**Mitochondrial ribosome recycling factor (mrrf), Danio rerio**

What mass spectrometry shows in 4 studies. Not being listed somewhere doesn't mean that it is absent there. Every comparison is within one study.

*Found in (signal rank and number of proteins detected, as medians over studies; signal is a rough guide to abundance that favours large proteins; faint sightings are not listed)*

• ventricle | rank 2000 of 5000 (1 study)
• atrium | rank 2600 of 5300 (1 study)
• larval trunk | rank 2700 of 5700 (1 study)
• liver | rank 3200 of 5200 (1 study)
• PAC2 cells | rank 3600 of 6400 (1 study)